**Chlamydomonas reinhardtii SET domain-containing protein (CHLRE_16g664000v5)**

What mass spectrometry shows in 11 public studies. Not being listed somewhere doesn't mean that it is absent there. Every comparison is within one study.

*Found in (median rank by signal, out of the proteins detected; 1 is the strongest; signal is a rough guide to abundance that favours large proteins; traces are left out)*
• cultured cells  rank 1600 of 2700 (9 studies, middle half 1200 to 1800)

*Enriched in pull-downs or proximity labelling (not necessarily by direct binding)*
• HA-tagged uL5 pull-down (chloramphenicol) vs untagged control pull-down, in anti-HA pull-downs from Chlamydomonas reinhardtii cells: 21-fold (n=3)
• uL5c-HA pull-down vs untagged control, both at 25 °C, in anti-HA pull-downs of plastid ribosomes (uL5c-HA) from Chlamydomonas reinhardtii CC-1690 cells vs anti-HA pull-downs from Chlamydomonas reinhardtii CC-1690 cells without HA-tagged protein: 210-fold (n=3)